lpdG (Dihydrolipoyl dehydrogenase), Pseudomonas putida [Q88FB1]

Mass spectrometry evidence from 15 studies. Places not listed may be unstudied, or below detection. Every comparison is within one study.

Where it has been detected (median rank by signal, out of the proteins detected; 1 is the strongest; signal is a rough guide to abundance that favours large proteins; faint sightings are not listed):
cultured cells: no. 32 of 2000 (14 studies, middle half 26 to 42)

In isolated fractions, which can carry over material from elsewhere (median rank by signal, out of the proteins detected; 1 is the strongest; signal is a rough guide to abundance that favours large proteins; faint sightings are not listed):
cultured cells, membranes: no. 73 of 2400 (1 study)

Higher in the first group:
Pseudomonas putida KT2440 wild-type strain cultures | glucose with acetate vs glucose alone | 1.9× (n=3)
rhamnolipid-producing Pseudomonas putida JAG1 (KT2440 derivative) cells grown in M9 mineral medium | acetate vs glucose as sole carbon source | 1.5× (n=5)

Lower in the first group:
Pseudomonas putida KT2440 isoprenol-producing CRISPRi strains | CRISPRi of PP_0813, PP_0815, PP_1317 vs control strain | 1.7× (n=3)
Pseudomonas putida KT2440 CRISPRi strains engineered for isoprenol production | CRISPRi PP_0368+PP_0751+PP_4189 vs control strain | 3.9× (n=3)
Pseudomonas putida KT2440 CRISPRi strains engineered for isoprenol production | CRISPRi PP_0368+PP_0812+PP_4189 vs control strain | 2.1× (n=3)
Pseudomonas putida KT2440 CRISPRi strains engineered for isoprenol production | CRISPRi PP_0751+PP_0814+PP_4189 vs control strain | 2.6× (n=3)
Pseudomonas putida KT2440 CRISPRi strains engineered for isoprenol production | CRISPRi PP_0751+PP_0815+PP_4189 vs control strain | 1.7× (n=3); this study has 5 more such comparisons